## SCO6531 ATP/GTP binding protein in Streptomyces coelicolor

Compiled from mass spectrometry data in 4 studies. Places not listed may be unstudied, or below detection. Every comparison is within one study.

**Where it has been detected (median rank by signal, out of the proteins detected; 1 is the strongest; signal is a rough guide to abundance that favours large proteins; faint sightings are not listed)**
- cultured cells	no. 180 of 1900 (4 studies, 21 to 660)

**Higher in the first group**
- 65 h vs 33 h after inoculation (after vs before phosphate depletion) — mycelium of Streptomyces coelicolor M1152 from batch fermentations — 1.7× (n=3)

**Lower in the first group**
- strain 9H1A vs wild type — Streptomyces coelicolor colonies grown on SFM agar — 1.9× (n=3)